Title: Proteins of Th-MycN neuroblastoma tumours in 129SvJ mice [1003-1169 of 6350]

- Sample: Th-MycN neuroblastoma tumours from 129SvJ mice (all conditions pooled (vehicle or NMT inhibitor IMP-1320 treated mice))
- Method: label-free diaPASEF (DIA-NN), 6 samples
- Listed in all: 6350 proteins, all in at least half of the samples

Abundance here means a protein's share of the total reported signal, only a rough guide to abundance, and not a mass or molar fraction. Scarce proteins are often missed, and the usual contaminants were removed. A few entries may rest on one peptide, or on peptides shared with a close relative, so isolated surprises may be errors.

{"gene": "Nolc1", "accession": "E9Q5C9", "name": "Nucleolar and coiled-body phosphoprotein 1", "amount (ppm)": 140, "detected in": "6/6"}
{"gene": "Znf706", "accession": "Q9D115", "name": "Zinc finger protein 706", "amount (ppm)": 140, "detected in": "6/6"}
{"gene": "Metap2", "accession": "O08663", "name": "Methionine aminopeptidase 2", "amount (ppm)": 140, "detected in": "6/6"}
{"gene": "Kgd4", "accession": "Q9CQX8", "name": "Alpha-ketoglutarate dehydrogenase component 4", "amount (ppm)": 140, "detected in": "6/6"}
{"gene": "Ncam1", "accession": "P13595", "name": "Neural cell adhesion molecule 1", "amount (ppm)": 140, "detected in": "6/6"}
{"gene": "Nudt21", "accession": "Q9CQF3", "name": "Cleavage and polyadenylation specificity factor subunit 5", "amount (ppm)": 140, "detected in": "6/6"}
{"gene": "Tyms", "accession": "P07607", "name": "Thymidylate synthase", "amount (ppm)": 140, "detected in": "6/6"}
{"gene": "Uqcr10", "accession": "Q8R1I1", "name": "Cytochrome b-c1 complex subunit 9", "amount (ppm)": 140, "detected in": "6/6"}
{"gene": "Pcnp", "accession": "Q6P8I4", "name": "PEST proteolytic signal-containing nuclear protein", "amount (ppm)": 140, "detected in": "6/6"}
{"gene": "Cfb", "accession": "P04186", "name": "Complement factor B", "amount (ppm)": 140, "detected in": "6/6"}
{"gene": "Adh5", "accession": "P28474", "name": "Alcohol dehydrogenase class-3", "amount (ppm)": 140, "detected in": "6/6"}
{"gene": "Sord", "accession": "Q64442", "name": "Sorbitol dehydrogenase", "amount (ppm)": 140, "detected in": "6/6"}
{"gene": "Hmgn2", "accession": "P09602", "name": "Non-histone chromosomal protein HMG-17", "amount (ppm)": 140, "detected in": "6/6"}
{"gene": "Prpsap2", "accession": "Q8R574", "name": "Phosphoribosyl pyrophosphate synthase-associated protein 2", "amount (ppm)": 140, "detected in": "6/6"}
{"gene": "Uqcrfs1", "accession": "Q9CR68", "name": "Cytochrome b-c1 complex subunit Rieske, mitochondrial", "amount (ppm)": 140, "detected in": "6/6"}
{"gene": "Dhx36", "accession": "Q8VHK9", "name": "ATP-dependent DNA/RNA helicase DHX36", "amount (ppm)": 140, "detected in": "6/6"}
{"gene": "Ezr", "accession": "P26040", "name": "Ezrin", "amount (ppm)": 140, "detected in": "6/6"}
{"gene": "Serpina6", "accession": "Q06770", "name": "Corticosteroid-binding globulin", "amount (ppm)": 140, "detected in": "6/6"}
{"gene": "Aco1", "accession": "P28271", "name": "Cytoplasmic aconitate hydratase", "amount (ppm)": 140, "detected in": "6/6"}
{"gene": "Nln", "accession": "Q91YP2", "name": "Neurolysin, mitochondrial", "amount (ppm)": 140, "detected in": "6/6"}
{"gene": "Tagln3", "accession": "Q9R1Q8", "name": "Transgelin-3", "amount (ppm)": 140, "detected in": "6/6"}
{"gene": "Pea15", "accession": "Q62048", "name": "Astrocytic phosphoprotein PEA-15", "amount (ppm)": 140, "detected in": "6/6"}
{"gene": "Add1", "accession": "Q9QYC0", "name": "Alpha-adducin", "amount (ppm)": 130, "detected in": "6/6"}
{"gene": "Ndufv2", "accession": "Q9D6J6", "name": "NADH dehydrogenase [ubiquinone] flavoprotein 2, mitochondrial", "amount (ppm)": 130, "detected in": "6/6"}
{"gene": "Kif5b", "accession": "Q61768", "name": "Kinesin-1 heavy chain", "amount (ppm)": 130, "detected in": "6/6"}
{"gene": "Vamp2", "accession": "P63044", "name": "Vesicle-associated membrane protein 2", "amount (ppm)": 130, "detected in": "6/6"}
{"gene": "Pin1", "accession": "Q9QUR7", "name": "Peptidyl-prolyl cis-trans isomerase NIMA-interacting 1", "amount (ppm)": 130, "detected in": "6/6"}
{"gene": "Snrpc", "accession": "Q62241", "name": "U1 small nuclear ribonucleoprotein C", "amount (ppm)": 130, "detected in": "6/6"}
{"gene": "Naa50", "accession": "Q6PGB6", "name": "N-alpha-acetyltransferase 50", "amount (ppm)": 130, "detected in": "6/6"}
{"gene": "Rsl1d1", "accession": "Q8BVY0", "name": "Ribosomal L1 domain-containing protein 1", "amount (ppm)": 130, "detected in": "6/6"}
{"gene": "Nudt10/Nudt11", "accession": "P0C027", "name": "Diphosphoinositol polyphosphate phosphohydrolase 3-alpha", "amount (ppm)": 130, "detected in": "6/6"}
{"gene": "Usp4", "accession": "P35123", "name": "Ubiquitin carboxyl-terminal hydrolase 4", "amount (ppm)": 130, "detected in": "6/6"}
{"gene": "Fxr1", "accession": "Q61584", "name": "RNA-binding protein FXR1", "amount (ppm)": 130, "detected in": "6/6"}
{"gene": "Mpst", "accession": "Q99J99", "name": "3-mercaptopyruvate sulfurtransferase", "amount (ppm)": 130, "detected in": "6/6"}
{"gene": "Acadvl", "accession": "P50544", "name": "Very long-chain specific acyl-CoA dehydrogenase, mitochondrial", "amount (ppm)": 130, "detected in": "6/6"}
{"gene": "Rpa1", "accession": "Q8VEE4", "name": "Replication protein A 70 kDa DNA-binding subunit", "amount (ppm)": 130, "detected in": "6/6"}
{"gene": "C1qa", "accession": "P98086", "name": "Complement C1q subcomponent subunit A", "amount (ppm)": 130, "detected in": "6/6"}
{"gene": "Ube2c", "accession": "Q9D1C1", "name": "Ubiquitin-conjugating enzyme E2 C", "amount (ppm)": 130, "detected in": "6/6"}
{"gene": "Uqcrb", "accession": "Q9D855", "name": "Cytochrome b-c1 complex subunit 7", "amount (ppm)": 130, "detected in": "6/6"}
{"gene": "Smyd5", "accession": "Q3TYX3", "name": "Protein-lysine N-trimethyltransferase SMYD5", "amount (ppm)": 130, "detected in": "6/6"}
{"gene": "Nae1", "accession": "Q8VBW6", "name": "NEDD8-activating enzyme E1 regulatory subunit", "amount (ppm)": 130, "detected in": "6/6"}
{"gene": "Dctpp1", "accession": "Q9QY93", "name": "dCTP pyrophosphatase 1", "amount (ppm)": 130, "detected in": "6/6"}
{"gene": "Prps1", "accession": "Q9D7G0", "name": "Ribose-phosphate pyrophosphokinase 1", "amount (ppm)": 130, "detected in": "6/6"}
{"gene": "Nsun2", "accession": "Q1HFZ0", "name": "RNA cytosine C(5)-methyltransferase NSUN2", "amount (ppm)": 130, "detected in": "6/6"}
{"gene": "Hmgcs1", "accession": "Q8JZK9", "name": "Hydroxymethylglutaryl-CoA synthase, cytoplasmic", "amount (ppm)": 130, "detected in": "6/6"}
{"gene": "Pbk", "accession": "Q9JJ78", "name": "Lymphokine-activated killer T-cell-originated protein kinase", "amount (ppm)": 130, "detected in": "6/6"}
{"gene": "Eif4e", "accession": "P63073", "name": "Eukaryotic translation initiation factor 4E", "amount (ppm)": 130, "detected in": "6/6"}
{"gene": "Prkar1a", "accession": "Q9DBC7", "name": "cAMP-dependent protein kinase type I-alpha regulatory subunit", "amount (ppm)": 130, "detected in": "6/6"}
{"gene": "Eny2", "accession": "Q9JIX0", "name": "Transcription and mRNA export factor ENY2", "amount (ppm)": 130, "detected in": "6/6"}
{"gene": "Th", "accession": "P24529", "name": "Tyrosine 3-monooxygenase", "amount (ppm)": 130, "detected in": "6/6"}
{"gene": "Nt5c", "accession": "Q9JM14", "name": "5'(3')-deoxyribonucleotidase, cytosolic type", "amount (ppm)": 130, "detected in": "6/6"}
{"gene": "Clu", "accession": "Q06890", "name": "Clusterin", "amount (ppm)": 130, "detected in": "6/6"}
{"gene": "Glrx", "accession": "Q9QUH0", "name": "Glutaredoxin-1", "amount (ppm)": 130, "detected in": "6/6"}
{"gene": "Mta2", "accession": "Q9R190", "name": "Metastasis-associated protein MTA2", "amount (ppm)": 130, "detected in": "6/6"}
{"gene": "Eno2", "accession": "P17183", "name": "Gamma-enolase", "amount (ppm)": 130, "detected in": "6/6"}
{"gene": "Pitrm1", "accession": "Q8K411", "name": "Presequence protease, mitochondrial", "amount (ppm)": 130, "detected in": "6/6"}
{"gene": "Urod", "accession": "P70697", "name": "Uroporphyrinogen decarboxylase", "amount (ppm)": 130, "detected in": "6/6"}
{"gene": "Gpx3", "accession": "P46412", "name": "Glutathione peroxidase 3", "amount (ppm)": 130, "detected in": "6/6"}
{"gene": "Smarcc1", "accession": "P97496", "name": "SWI/SNF complex subunit SMARCC1", "amount (ppm)": 130, "detected in": "6/6"}
{"gene": "Ddx3x", "accession": "Q62167", "name": "ATP-dependent RNA helicase DDX3X", "amount (ppm)": 130, "detected in": "6/6"}
{"gene": "Eif3l", "accession": "Q8QZY1", "name": "Eukaryotic translation initiation factor 3 subunit L", "amount (ppm)": 130, "detected in": "6/6"}
{"gene": "Gphn", "accession": "Q8BUV3", "name": "Gephyrin", "amount (ppm)": 130, "detected in": "6/6"}
{"gene": "Eif2a", "accession": "Q8BJW6", "name": "Eukaryotic translation initiation factor 2A", "amount (ppm)": 130, "detected in": "6/6"}
{"gene": "Snrnp70", "accession": "Q62376", "name": "U1 small nuclear ribonucleoprotein 70 kDa", "amount (ppm)": 130, "detected in": "6/6"}
{"gene": "Pc", "accession": "Q05920", "name": "Pyruvate carboxylase, mitochondrial", "amount (ppm)": 130, "detected in": "6/6"}
{"gene": "Esd", "accession": "Q9R0P3", "name": "S-formylglutathione hydrolase", "amount (ppm)": 130, "detected in": "6/6"}
{"gene": "Ptpn11", "accession": "P35235", "name": "Tyrosine-protein phosphatase non-receptor type 11", "amount (ppm)": 130, "detected in": "6/6"}
{"gene": "Fetub", "accession": "Q9QXC1", "name": "Fetuin-B", "amount (ppm)": 130, "detected in": "6/6"}
{"gene": "Rangap1", "accession": "P46061", "name": "Ran GTPase-activating protein 1", "amount (ppm)": 130, "detected in": "6/6"}
{"gene": "Dnajc2", "accession": "P54103", "name": "DnaJ homolog subfamily C member 2", "amount (ppm)": 130, "detected in": "6/6"}
{"gene": "Me2", "accession": "Q99KE1", "name": "NAD-dependent malic enzyme, mitochondrial", "amount (ppm)": 130, "detected in": "6/6"}
{"gene": "Gmppb", "accession": "Q8BTZ7", "name": "Mannose-1-phosphate guanylyltransferase catalytic subunit beta", "amount (ppm)": 130, "detected in": "6/6"}
{"gene": "Hsbp1", "accession": "Q9CQZ1", "name": "Heat shock factor-binding protein 1", "amount (ppm)": 130, "detected in": "6/6"}
{"gene": "Ndufs1", "accession": "Q91VD9", "name": "NADH-ubiquinone oxidoreductase 75 kDa subunit, mitochondrial", "amount (ppm)": 120, "detected in": "6/6"}
{"gene": "Arhgdib", "accession": "Q61599", "name": "Rho GDP-dissociation inhibitor 2", "amount (ppm)": 120, "detected in": "6/6"}
{"gene": "Dnaja1", "accession": "P63037", "name": "DnaJ homolog subfamily A member 1", "amount (ppm)": 120, "detected in": "6/6"}
{"gene": "Plpbp", "accession": "Q9Z2Y8", "name": "Pyridoxal phosphate homeostasis protein", "amount (ppm)": 120, "detected in": "6/6"}
{"gene": "Rida", "accession": "P52760", "name": "2-iminobutanoate/2-iminopropanoate deaminase", "amount (ppm)": 120, "detected in": "6/6"}
{"gene": "Grb2", "accession": "Q60631", "name": "Growth factor receptor-bound protein 2", "amount (ppm)": 120, "detected in": "6/6"}
{"gene": "Ndufa10", "accession": "Q99LC3", "name": "NADH dehydrogenase [ubiquinone] 1 alpha subcomplex subunit 10, mitochondrial", "amount (ppm)": 120, "detected in": "6/6"}
{"gene": "Tp53bp1", "accession": "P70399", "name": "TP53-binding protein 1", "amount (ppm)": 120, "detected in": "6/6"}
{"gene": "Cep170", "accession": "Q6A065", "name": "Centrosomal protein of 170 kDa", "amount (ppm)": 120, "detected in": "6/6"}
{"gene": "Apoe", "accession": "P08226", "name": "Apolipoprotein E", "amount (ppm)": 120, "detected in": "6/6"}
{"gene": "Ppp3cb", "accession": "P48453", "name": "Serine/threonine-protein phosphatase 2B catalytic subunit beta isoform", "amount (ppm)": 120, "detected in": "6/6"}
{"gene": "Rrbp1", "accession": "Q99PL5", "name": "Ribosome-binding protein 1", "amount (ppm)": 120, "detected in": "6/6"}
{"gene": "Abcf2", "accession": "Q99LE6", "name": "ATP-binding cassette sub-family F member 2", "amount (ppm)": 120, "detected in": "6/6"}
{"gene": "Enoph1", "accession": "Q8BGB7", "name": "Enolase-phosphatase E1", "amount (ppm)": 120, "detected in": "6/6"}
{"gene": "Auh", "accession": "Q9JLZ3", "name": "Methylglutaconyl-CoA hydratase, mitochondrial", "amount (ppm)": 120, "detected in": "6/6"}
{"gene": "Adss1", "accession": "P28650", "name": "Adenylosuccinate synthetase isozyme 1", "amount (ppm)": 120, "detected in": "6/6"}
{"gene": "Actr1b", "accession": "Q8R5C5", "name": "Beta-centractin", "amount (ppm)": 120, "detected in": "6/6"}
{"gene": "Sf3a3", "accession": "Q9D554", "name": "Splicing factor 3A subunit 3", "amount (ppm)": 120, "detected in": "6/6"}
{"gene": "Sumo1", "accession": "P63166", "name": "Small ubiquitin-related modifier 1", "amount (ppm)": 120, "detected in": "6/6"}
{"gene": "Czib", "accession": "Q8BHG2", "name": "CXXC motif containing zinc binding protein", "amount (ppm)": 120, "detected in": "6/6"}
{"gene": "Dtymk", "accession": "P97930", "name": "Thymidylate kinase", "amount (ppm)": 120, "detected in": "6/6"}
{"gene": "Snx1", "accession": "Q9WV80", "name": "Sorting nexin-1", "amount (ppm)": 120, "detected in": "6/6"}
{"gene": "F2", "accession": "P19221", "name": "Prothrombin", "amount (ppm)": 120, "detected in": "6/6"}
{"gene": "Cbr1", "accession": "P48758", "name": "Carbonyl reductase [NADPH] 1", "amount (ppm)": 120, "detected in": "6/6"}
{"gene": "Rcc1", "accession": "Q8VE37", "name": "Regulator of chromosome condensation", "amount (ppm)": 120, "detected in": "6/6"}
{"gene": "Asah1", "accession": "Q9WV54", "name": "Acid ceramidase", "amount (ppm)": 120, "detected in": "6/6"}
{"gene": "Prrc2c", "accession": "Q3TLH4", "name": "Protein PRRC2C", "amount (ppm)": 120, "detected in": "6/6"}
{"gene": "Wdhd1", "accession": "P59328", "name": "WD repeat and HMG-box DNA-binding protein 1", "amount (ppm)": 120, "detected in": "6/6"}
{"gene": "Ppp1r8", "accession": "Q8R3G1", "name": "Nuclear inhibitor of protein phosphatase 1", "amount (ppm)": 120, "detected in": "6/6"}
{"gene": "Edf1", "accession": "Q9JMG1", "name": "Endothelial differentiation-related factor 1", "amount (ppm)": 120, "detected in": "6/6"}
{"gene": "Vars2", "accession": "Q3U2A8", "name": "Valine--tRNA ligase, mitochondrial", "amount (ppm)": 120, "detected in": "6/6"}
{"gene": "Ndufs3", "accession": "Q9DCT2", "name": "NADH dehydrogenase [ubiquinone] iron-sulfur protein 3, mitochondrial", "amount (ppm)": 120, "detected in": "6/6"}
{"gene": "Lonp1", "accession": "Q8CGK3", "name": "Lon protease homolog, mitochondrial", "amount (ppm)": 120, "detected in": "6/6"}
{"gene": "Eef1e1", "accession": "Q9D1M4", "name": "Eukaryotic translation elongation factor 1 epsilon-1", "amount (ppm)": 120, "detected in": "6/6"}
{"gene": "Dusp3", "accession": "Q9D7X3", "name": "Dual specificity protein phosphatase 3", "amount (ppm)": 120, "detected in": "6/6"}
{"gene": "Isyna1", "accession": "Q9JHU9", "name": "Inositol-3-phosphate synthase 1", "amount (ppm)": 120, "detected in": "6/6"}
{"gene": "Rexo2", "accession": "Q9D8S4", "name": "Oligoribonuclease, mitochondrial", "amount (ppm)": 120, "detected in": "6/6"}
{"gene": "Bola1", "accession": "Q9D8S9", "name": "BolA-like protein 1", "amount (ppm)": 120, "detected in": "6/6"}
{"gene": "Lzic", "accession": "Q8K3C3", "name": "Protein LZIC", "amount (ppm)": 120, "detected in": "6/6"}
{"gene": "Cyfip2", "accession": "Q5SQX6", "name": "Cytoplasmic FMR1-interacting protein 2", "amount (ppm)": 120, "detected in": "6/6"}
{"gene": "Dync1li1", "accession": "Q8R1Q8", "name": "Cytoplasmic dynein 1 light intermediate chain 1", "amount (ppm)": 120, "detected in": "6/6"}
{"gene": "Serping1", "accession": "P97290", "name": "Plasma protease C1 inhibitor", "amount (ppm)": 120, "detected in": "6/6"}
{"gene": "Pcmt1", "accession": "P23506", "name": "Protein-L-isoaspartate(D-aspartate) O-methyltransferase", "amount (ppm)": 120, "detected in": "6/6"}
{"gene": "Eif3d", "accession": "O70194", "name": "Eukaryotic translation initiation factor 3 subunit D", "amount (ppm)": 120, "detected in": "6/6"}
{"gene": "Nucb1", "accession": "Q02819", "name": "Nucleobindin-1", "amount (ppm)": 120, "detected in": "6/6"}
{"gene": "Lamtor5", "accession": "Q9D1L9", "name": "Ragulator complex protein LAMTOR5", "amount (ppm)": 120, "detected in": "6/6"}
{"gene": "Myom1", "accession": "Q62234", "name": "Myomesin-1", "amount (ppm)": 120, "detected in": "4/6"}
{"gene": "Hsd17b4", "accession": "P51660", "name": "Peroxisomal multifunctional enzyme type 2", "amount (ppm)": 120, "detected in": "6/6"}
{"gene": "Lamp1", "accession": "P11438", "name": "Lysosome-associated membrane glycoprotein 1", "amount (ppm)": 120, "detected in": "6/6"}
{"gene": "Eif3h", "accession": "Q91WK2", "name": "Eukaryotic translation initiation factor 3 subunit H", "amount (ppm)": 120, "detected in": "6/6"}
{"gene": "Cfh", "accession": "P06909", "name": "Complement factor H", "amount (ppm)": 120, "detected in": "6/6"}
{"gene": "Uba6", "accession": "Q8C7R4", "name": "Ubiquitin-like modifier-activating enzyme 6", "amount (ppm)": 120, "detected in": "6/6"}
{"gene": "Nipsnap1", "accession": "O55125", "name": "Protein NipSnap homolog 1", "amount (ppm)": 120, "detected in": "6/6"}
{"gene": "Spag7", "accession": "Q7TNE3", "name": "Sperm-associated antigen 7", "amount (ppm)": 120, "detected in": "6/6"}
{"gene": "Hmox1", "accession": "P14901", "name": "Heme oxygenase 1", "amount (ppm)": 120, "detected in": "6/6"}
{"gene": "Adprs", "accession": "Q8CG72", "name": "ADP-ribosylhydrolase ARH3", "amount (ppm)": 120, "detected in": "6/6"}
{"gene": "Brox", "accession": "Q8K2Q7", "name": "BRO1 domain-containing protein BROX", "amount (ppm)": 120, "detected in": "6/6"}
{"gene": "Rbp1", "accession": "Q00915", "name": "Retinol-binding protein 1", "amount (ppm)": 120, "detected in": "6/6"}
{"gene": "Sec31a", "accession": "Q3UPL0", "name": "Protein transport protein Sec31A", "amount (ppm)": 110, "detected in": "6/6"}
{"gene": "Ppil1", "accession": "Q9D0W5", "name": "Peptidyl-prolyl cis-trans isomerase-like 1", "amount (ppm)": 110, "detected in": "6/6"}
{"gene": "Blvra", "accession": "Q9CY64", "name": "Biliverdin reductase A", "amount (ppm)": 110, "detected in": "6/6"}
{"gene": "Ethe1", "accession": "Q9DCM0", "name": "Persulfide dioxygenase ETHE1, mitochondrial", "amount (ppm)": 110, "detected in": "6/6"}
{"gene": "Gfm1", "accession": "Q8K0D5", "name": "Elongation factor G, mitochondrial", "amount (ppm)": 110, "detected in": "6/6"}
{"gene": "Rheb", "accession": "Q921J2", "name": "GTP-binding protein Rheb", "amount (ppm)": 110, "detected in": "6/6"}
{"gene": "Itih3", "accession": "Q61704", "name": "Inter-alpha-trypsin inhibitor heavy chain H3", "amount (ppm)": 110, "detected in": "6/6"}
{"gene": "Rpa3", "accession": "Q9CQ71", "name": "Replication protein A 14 kDa subunit", "amount (ppm)": 110, "detected in": "6/6"}
{"gene": "Mki67", "accession": "E9PVX6", "name": "Proliferation marker protein Ki-67", "amount (ppm)": 110, "detected in": "6/6"}
{"gene": "Kctd12", "accession": "Q6WVG3", "name": "BTB/POZ domain-containing protein KCTD12", "amount (ppm)": 110, "detected in": "6/6"}
{"gene": "Ptbp2", "accession": "Q91Z31", "name": "Polypyrimidine tract-binding protein 2", "amount (ppm)": 110, "detected in": "6/6"}
{"gene": "Pik3r1", "accession": "P26450", "name": "Phosphatidylinositol 3-kinase regulatory subunit alpha", "amount (ppm)": 110, "detected in": "6/6"}
{"gene": "Ndufa13", "accession": "Q9ERS2", "name": "NADH dehydrogenase [ubiquinone] 1 alpha subcomplex subunit 13", "amount (ppm)": 110, "detected in": "6/6"}
{"gene": "Gabarapl2", "accession": "P60521", "name": "Gamma-aminobutyric acid receptor-associated protein-like 2", "amount (ppm)": 110, "detected in": "6/6"}
{"gene": "Snx5", "accession": "Q9D8U8", "name": "Sorting nexin-5", "amount (ppm)": 110, "detected in": "6/6"}
{"gene": "Ptpn6", "accession": "P29351", "name": "Tyrosine-protein phosphatase non-receptor type 6", "amount (ppm)": 110, "detected in": "6/6"}
{"gene": "Prdx4", "accession": "O08807", "name": "Peroxiredoxin-4", "amount (ppm)": 110, "detected in": "6/6"}
{"gene": "Pepd", "accession": "Q11136", "name": "Xaa-Pro dipeptidase", "amount (ppm)": 110, "detected in": "6/6"}
{"gene": "Mcrip1", "accession": "Q3UGS4", "name": "Mapk-regulated corepressor-interacting protein 1", "amount (ppm)": 110, "detected in": "6/6"}
{"gene": "Ythdf2", "accession": "Q91YT7", "name": "YTH domain-containing family protein 2", "amount (ppm)": 110, "detected in": "6/6"}
{"gene": "Ppp1r17", "accession": "Q9Z2E4", "name": "Protein phosphatase 1 regulatory subunit 17", "amount (ppm)": 110, "detected in": "6/6"}
{"gene": "Eif3e", "accession": "P60229", "name": "Eukaryotic translation initiation factor 3 subunit E", "amount (ppm)": 110, "detected in": "6/6"}
{"gene": "Ppt1", "accession": "O88531", "name": "Palmitoyl-protein thioesterase 1", "amount (ppm)": 110, "detected in": "6/6"}
{"gene": "Peg10", "accession": "Q7TN75", "name": "Retrotransposon-derived protein PEG10", "amount (ppm)": 110, "detected in": "6/6"}
{"gene": "Q9D937", "accession": "Q9D937", "name": "Uncharacterized protein C11orf98 homolog", "amount (ppm)": 110, "detected in": "6/6"}
{"gene": "Casq1", "accession": "O09165", "name": "Calsequestrin-1", "amount (ppm)": 110, "detected in": "5/6"}
{"gene": "Ppih", "accession": "Q9D868", "name": "Peptidyl-prolyl cis-trans isomerase H", "amount (ppm)": 110, "detected in": "6/6"}
{"gene": "Ppp1cc", "accession": "P63087", "name": "Serine/threonine-protein phosphatase PP1-gamma catalytic subunit", "amount (ppm)": 110, "detected in": "6/6"}
{"gene": "Calb2", "accession": "Q08331", "name": "Calretinin", "amount (ppm)": 110, "detected in": "6/6"}
{"gene": "Drg1", "accession": "P32233", "name": "Developmentally-regulated GTP-binding protein 1", "amount (ppm)": 110, "detected in": "6/6"}
{"gene": "Vps26b", "accession": "Q8C0E2", "name": "Vacuolar protein sorting-associated protein 26B", "amount (ppm)": 110, "detected in": "6/6"}
{"gene": "Cnpy3", "accession": "Q9DAU1", "name": "Protein canopy homolog 3", "amount (ppm)": 110, "detected in": "6/6"}
{"gene": "Dcx", "accession": "O88809", "name": "Neuronal migration protein doublecortin", "amount (ppm)": 110, "detected in": "6/6"}
{"gene": "Tsnax", "accession": "Q9QZE7", "name": "Translin-associated protein X", "amount (ppm)": 110, "detected in": "6/6"}
{"gene": "Cpq", "accession": "Q9WVJ3", "name": "Carboxypeptidase Q", "amount (ppm)": 110, "detected in": "6/6"}
{"gene": "Arcn1", "accession": "Q5XJY5", "name": "Coatomer subunit delta", "amount (ppm)": 110, "detected in": "6/6"}